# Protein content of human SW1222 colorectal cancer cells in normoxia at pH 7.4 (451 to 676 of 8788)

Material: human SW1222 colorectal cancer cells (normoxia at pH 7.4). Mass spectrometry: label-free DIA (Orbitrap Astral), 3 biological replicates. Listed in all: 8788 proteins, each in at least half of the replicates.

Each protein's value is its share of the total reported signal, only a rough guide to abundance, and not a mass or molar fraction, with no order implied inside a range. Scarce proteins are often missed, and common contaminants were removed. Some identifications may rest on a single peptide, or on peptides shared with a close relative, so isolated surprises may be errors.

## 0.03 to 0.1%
ACLY (ATP-citrate synthase) [P53396]; ACO2 (Aconitate hydratase, mitochondrial) [Q99798]; AHNAK (Neuroblast differentiation-associated protein AHNAK) [Q09666]; ALDH18A1 (Delta-1-pyrroline-5-carboxylate synthase) [P54886]; ALDH1B1 (Aldehyde dehydrogenase X, mitochondrial) [P30837]; APEH (Acylamino-acid-releasing enzyme) [P13798]; ARPC1B (Actin-related protein 2/3 complex subunit 1B) [O15143]; ARPC2 (Actin-related protein 2/3 complex subunit 2) [O15144]; ARPC4 (Actin-related protein 2/3 complex subunit 4) [P59998]; BSG (Basigin) [P35613]; CDA (Cytidine deaminase) [P32320]; CNBP (CCHC-type zinc finger nucleic acid binding protein) [P62633]; CNN2 (Calponin-2) [Q99439]; CTSB (Cathepsin B) [P07858]; DDOST (Dolichyl-diphosphooligosaccharide--protein glycosyltransferase 48 kDa subunit) [P39656]; DNAJA1 (DnaJ homolog subfamily A member 1) [P31689]; EIF3A (Eukaryotic translation initiation factor 3 subunit A) [Q14152]; EIF3H (Eukaryotic translation initiation factor 3 subunit H) [O15372]; EIF6 (Eukaryotic translation initiation factor 6) [P56537]; FKBP3 (Peptidyl-prolyl cis-trans isomerase FKBP3) [Q00688]; GANAB (Neutral alpha-glucosidase AB) [Q14697]; GLOD4 (Glyoxalase domain-containing protein 4) [Q9HC38]; GMDS (GDP-mannose 4,6 dehydratase) [O60547]; GMPS (GMP synthase [glutamine-hydrolyzing]) [P49915]; GSPT1 (Eukaryotic peptide chain release factor GTP-binding subunit ERF3A) [P15170]; H2AZ1/H2AZ2 (Histone H2A.Z) [P0C0S5].
HADH (Hydroxyacyl-coenzyme A dehydrogenase, mitochondrial) [Q16836]; HNRNPF (Heterogeneous nuclear ribonucleoprotein F) [P52597]; HSD17B4 (Peroxisomal multifunctional enzyme type 2) [P51659]; HSPA1A/HSPA1B (Heat shock 70 kDa protein 1A) [P0DMV8]; ILF3 (Interleukin enhancer-binding factor 3) [Q12906]; ITGB1 (Integrin beta-1) [P05556]; LRRC47 (Leucine-rich repeat-containing protein 47) [Q8N1G4]; MAGOH/MAGOHB (Protein mago nashi homolog) [P61326]; MAP7 (Ensconsin) [Q14244]; MCM5 (DNA replication licensing factor MCM5) [P33992]; MCM7 (DNA replication licensing factor MCM7) [P33993]; MIA3 (Transport and Golgi organization protein 1 homolog) [Q5JRA6]; MISP (Mitotic interactor and substrate of PLK1) [Q8IVT2]; MLEC (Malectin) [Q14165]; NAP1L1 (Nucleosome assembly protein 1-like 1) [P55209]; NOP2 (28S rRNA (cytosine(4447)-C(5))-methyltransferase) [P46087]; NSRP1 (Nuclear speckle splicing regulatory protein 1) [Q9H0G5]; NUDC (Nuclear migration protein nudC) [Q9Y266]; NUDCD1 (NudC domain-containing protein 1) [Q96RS6]; OAT (Ornithine aminotransferase, mitochondrial) [P04181]; PLA2G2A (Phospholipase A2, membrane associated) [P14555]; PLIN3 (Perilipin-3) [O60664]; PLS1 (Plastin-1) [Q14651]; POR (NADPH--cytochrome P450 reductase) [P16435]; PSMA1 (Proteasome subunit alpha type-1) [P25786]; PSMA4 (Proteasome subunit alpha type-4) [P25789].
PSMC6 (26S proteasome regulatory subunit 10B) [P62333]; RBBP7 (Histone-binding protein RBBP7) [Q16576]; RCC2 (Protein RCC2) [Q9P258]; RNF213 (E3 ubiquitin-protein ligase RNF213) [Q63HN8]; RPIA (Ribose-5-phosphate isomerase) [P49247]; RPL27 (Large ribosomal subunit protein eL27) [P61353]; RPS10 (Small ribosomal subunit protein eS10) [P46783]; SCP2 (Sterol carrier protein 2) [P22307]; SNRPF (Small nuclear ribonucleoprotein F) [P62306]; SPTAN1 (Spectrin alpha chain, non-erythrocytic 1) [Q13813]; SSB (Lupus La protein) [P05455]; SSRP1 (FACT complex subunit SSRP1) [Q08945]; STIP1 (Stress-induced-phosphoprotein 1) [P31948]; TCOF1 (Treacle protein) [Q13428]; TMED10 (Transmembrane emp24 domain-containing protein 10) [P49755]; TOMM20 (Mitochondrial import receptor subunit TOM20 homolog) [Q15388]; TPD52L2 (Tumor protein D54) [O43399]; TST (Thiosulfate sulfurtransferase) [Q16762]; TTC1 (Tetratricopeptide repeat protein 1) [Q99614]; UBA2 (SUMO-activating enzyme subunit 2) [Q9UBT2]; UBAP2L (Ubiquitin-associated protein 2-like) [Q14157]; UBE2V1 (Ubiquitin-conjugating enzyme E2 variant 1) [Q13404]; USP5 (Ubiquitin carboxyl-terminal hydrolase 5) [P45974]; VBP1 (Prefoldin subunit 3) [P61758].

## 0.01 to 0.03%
ABHD14B (Putative protein-lysine deacylase ABHD14B) [Q96IU4]; ADH5 (Alcohol dehydrogenase class-3) [P11766]; ADSL (Adenylosuccinate lyase) [P30566]; AFG2A (ATPase family gene 2 protein homolog A) [Q8NB90]; ALDH7A1 (Alpha-aminoadipic semialdehyde dehydrogenase) [P49419]; ALDH9A1 (4-trimethylaminobutyraldehyde dehydrogenase) [P49189]; APRT (Adenine phosphoribosyltransferase) [P07741]; ATP2A2 (Sarcoplasmic/endoplasmic reticulum calcium ATPase 2) [P16615]; ATP5F1C (ATP synthase F(1) complex subunit gamma, mitochondrial) [P36542]; ATP5PB (ATP synthase peripheral stalk subunit b, mitochondrial) [P24539]; ATP6V1A (V-type proton ATPase catalytic subunit A) [P38606].
BPNT1 (3'(2'),5'-bisphosphate nucleotidase 1) [O95861]; BTF3 (Transcription factor BTF3) [P20290]; BTF3L4 (Transcription factor BTF3 homolog 4) [Q96K17]; C9orf78 (Splicing factor C9orf78) [Q9NZ63]; CBX5 (Chromobox protein homolog 5) [P45973]; CDK1 (Cyclin-dependent kinase 1) [P06493]; CHORDC1 (Cysteine and histidine-rich domain-containing protein 1) [Q9UHD1]; CKAP4 (Cytoskeleton-associated protein 4) [Q07065]; CMPK1 (UMP-CMP kinase) [P30085]; COX5B (Cytochrome c oxidase subunit 5B, mitochondrial) [P10606]; CPNE3 (Copine-3) [O75131].
CTNND1 (Catenin delta-1) [O60716]; CYCS (Cytochrome c) [P99999]; DDX3X (ATP-dependent RNA helicase DDX3X) [O00571]; DECR1 (2,4-dienoyl-CoA reductase [(3E)-enoyl-CoA-producing], mitochondrial) [Q16698]; DLST (Dihydrolipoyllysine-residue succinyltransferase component of 2-oxoglutarate dehydrogenase complex, mitochondrial) [P36957]; DNAJC3 (DnaJ homolog subfamily C member 3) [Q13217]; DRG1 (Developmentally-regulated GTP-binding protein 1) [Q9Y295]; DTYMK (Thymidylate kinase) [P23919]; ECH1 (Delta(3,5)-Delta(2,4)-dienoyl-CoA isomerase, mitochondrial) [Q13011]; ECI1 (Enoyl-CoA delta isomerase 1, mitochondrial) [P42126]; EFTUD2 (116 kDa U5 small nuclear ribonucleoprotein component) [Q15029].
EIF2S3 (Eukaryotic translation initiation factor 2 subunit 3) [P41091]; EIF3C (Eukaryotic translation initiation factor 3 subunit C) [Q99613]; EIF3E (Eukaryotic translation initiation factor 3 subunit E) [P60228]; EIF4B (Eukaryotic translation initiation factor 4B) [P23588]; EIF5 (Eukaryotic translation initiation factor 5) [P55010]; ENO3 (Beta-enolase) [P13929]; ETF1 (Eukaryotic peptide chain release factor subunit 1) [P62495]; G3BP2 (Ras GTPase-activating protein-binding protein 2) [Q9UN86]; G6PD (Glucose-6-phosphate 1-dehydrogenase) [P11413]; GFPT1 (Glutamine--fructose-6-phosphate aminotransferase [isomerizing] 1) [Q06210]; GLUD1 (Glutamate dehydrogenase 1, mitochondrial) [P00367].
GNAS (Guanine nucleotide-binding protein G(s) subunit alpha isoforms XLas) [Q5JWF2]; GNPDA1 (Glucosamine-6-phosphate deaminase 1) [P46926]; GPHN (Gephyrin) [Q9NQX3]; GSTO1 (Glutathione S-transferase omega-1) [P78417]; GTPBP4 (GTP-binding protein 4) [Q9BZE4]; H2BC14 (Histone H2B type 1-M) [Q99879]; HADHA (Trifunctional enzyme subunit alpha, mitochondrial) [P40939]; HARS1 (Histidine--tRNA ligase, cytoplasmic) [P12081]; HSD17B10 (3-hydroxyacyl-CoA dehydrogenase type-2) [Q99714]; IARS1 (Isoleucine--tRNA ligase, cytoplasmic) [P41252]; IDH2 (Isocitrate dehydrogenase [NADP], mitochondrial) [P48735].
IMMT (MICOS complex subunit MIC60) [Q16891]; IMPDH2 (Inosine-5'-monophosphate dehydrogenase 2) [P12268]; IPO7 (Importin-7) [O95373]; KDM3B (Lysine-specific demethylase 3B) [Q7LBC6]; KPNA2 (Importin subunit alpha-1) [P52292]; KPTN (KICSTOR complex protein kaptin) [Q9Y664]; LARS1 (Leucine--tRNA ligase, cytoplasmic) [Q9P2J5]; LMNB2 (Lamin-B2) [Q03252]; LTA4H (Leukotriene A-4 hydrolase) [P09960]; LYPLA1 (Acyl-protein thioesterase 1) [O75608]; MARS1 (Methionine--tRNA ligase, cytoplasmic) [P56192].
MCCC2 (Methylcrotonoyl-CoA carboxylase beta chain, mitochondrial) [Q9HCC0]; MGST1 (Microsomal glutathione S-transferase 1) [P10620]; MRPS18A (Large ribosomal subunit protein mL66) [Q9NVS2]; MTCH2 (Mitochondrial carrier homolog 2) [Q9Y6C9]; MYDGF (Myeloid-derived growth factor) [Q969H8]; NANS (N-acetylneuraminate-9-phosphate synthase) [Q9NR45]; NARS1 (Asparagine--tRNA ligase, cytoplasmic) [O43776]; NCEH1 (Neutral cholesterol ester hydrolase 1) [Q6PIU2]; NDUFA2 (NADH dehydrogenase [ubiquinone] 1 alpha subcomplex subunit 2) [O43678]; NDUFS6 (NADH dehydrogenase [ubiquinone] iron-sulfur protein 6, mitochondrial) [O75380]; NOLC1 (Nucleolar and coiled-body phosphoprotein 1) [Q14978].
NOP56 (Nucleolar protein 56) [O00567]; NR2F6 (Nuclear receptor subfamily 2 group F member 6) [P10588]; NUDT5 (ADP-sugar pyrophosphatase) [Q9UKK9]; ORC3 (Origin recognition complex subunit 3) [Q9UBD5]; PABPN1 (Polyadenylate-binding protein 2) [Q86U42]; PDHB (Pyruvate dehydrogenase E1 component subunit beta, mitochondrial) [P11177]; PFDN2 (Prefoldin subunit 2) [Q9UHV9]; PGAM5 (Serine/threonine-protein phosphatase PGAM5, mitochondrial) [Q96HS1]; PNN (Pinin) [Q9H307]; PNP (Purine nucleoside phosphorylase) [P00491]; PON2 (Serum paraoxonase/arylesterase 2) [Q15165].
PPP1CB (Serine/threonine-protein phosphatase PP1-beta catalytic subunit) [P62140]; PRMT5 (Protein arginine N-methyltransferase 5) [O14744]; PSMA2 (Proteasome subunit alpha type-2) [P25787]; PSMA7 (Proteasome subunit alpha type-7) [O14818]; PSMC2 (26S proteasome regulatory subunit 7) [P35998]; PSMC3 (26S proteasome regulatory subunit 6A) [P17980]; PSMD4 (26S proteasome non-ATPase regulatory subunit 4) [P55036]; PSME2 (Proteasome activator complex subunit 2) [Q9UL46]; PSPC1 (Paraspeckle component 1) [Q8WXF1]; RAB1A (Ras-related protein Rab-1A) [P62820]; RAB2A (Ras-related protein Rab-2A) [P61019].
RAB6A (Ras-related protein Rab-6A) [P20340]; RAD23B (UV excision repair protein RAD23 homolog B) [P54727]; RANGAP1 (Ran GTPase-activating protein 1) [P46060]; RBBP4 (Histone-binding protein RBBP4) [Q09028]; RNH1 (Ribonuclease inhibitor) [P13489]; RPL35A (Large ribosomal subunit protein eL33) [P18077]; RPL36A (Large ribosomal subunit protein eL42) [P83881]; RPLP2 (Large ribosomal subunit protein P2) [P05387]; RPS27 (Small ribosomal subunit protein eS27) [P42677]; S100A10 (Protein S100-A10) [P60903]; SAFB (Scaffold attachment factor B1) [Q15424].
SAR1A (Small COPII coat GTPase SAR1A) [Q9NR31]; SDHA (Succinate dehydrogenase [ubiquinone] flavoprotein subunit, mitochondrial) [P31040]; SERPINH1 (Serpin H1) [P50454]; SF3A1 (Splicing factor 3A subunit 1) [Q15459]; SF3A3 (Splicing factor 3A subunit 3) [Q12874]; SF3B1 (Splicing factor 3B subunit 1) [O75533]; SF3B2 (Splicing factor 3B subunit 2) [Q13435]; SF3B3 (Splicing factor 3B subunit 3) [Q15393]; SLC25A6 (ADP/ATP translocase 3) [P12236]; SLK (STE20-like serine/threonine-protein kinase) [Q9H2G2]; SLTM (SAFB-like transcription modulator) [Q9NWH9].
SNRPA1 (U2 small nuclear ribonucleoprotein A') [P09661]; SNRPD1 (Small nuclear ribonucleoprotein Sm D1) [P62314]; SNRPE (Small nuclear ribonucleoprotein E) [P62304]; SNW1 (SNW domain-containing protein 1) [Q13573]; SQOR (Sulfide:quinone oxidoreductase, mitochondrial) [Q9Y6N5]; SRI (Sorcin) [P30626]; SRP14 (Signal recognition particle 14 kDa protein) [P37108]; SRSF10 (Serine/arginine-rich splicing factor 10) [O75494]; SRSF2 (Serine/arginine-rich splicing factor 2) [Q01130]; SRSF5 (Serine/arginine-rich splicing factor 5) [Q13243]; SRSF9 (Serine/arginine-rich splicing factor 9) [Q13242].
SUB1 (Activated RNA polymerase II transcriptional coactivator p15) [P53999]; SUGT1 (Protein SGT1 homolog) [Q9Y2Z0]; TARS1 (Threonine--tRNA ligase 1, cytoplasmic) [P26639]; TCEA1 (Transcription elongation factor A protein 1) [P23193]; TIA1 (Cytotoxic granule associated RNA binding protein TIA1) [P31483]; TLN1 (Talin-1) [Q9Y490]; TMA7 (Translation machinery-associated protein 7) [Q9Y2S6]; TMOD3 (Tropomodulin-3) [Q9NYL9]; TMX1 (Thioredoxin-related transmembrane protein 1) [Q9H3N1]; TOMM70 (Mitochondrial import receptor subunit TOM70) [O94826]; TOP1 (DNA topoisomerase 1) [P11387].
TPX2 (Targeting protein for Xklp2) [Q9ULW0]; UBE2D3 (Ubiquitin-conjugating enzyme E2 D3) [P61077]; UGP2 (UTP--glucose-1-phosphate uridylyltransferase) [Q16851]; UQCRC1 (Cytochrome b-c1 complex subunit 1, mitochondrial) [P31930]; UQCRFS1 (Cytochrome b-c1 complex subunit Rieske, mitochondrial) [P47985]; YWHAE (14-3-3 protein epsilon) [P62258]; ZCCHC9 (Zinc finger CCHC domain-containing protein 9) [Q8N567].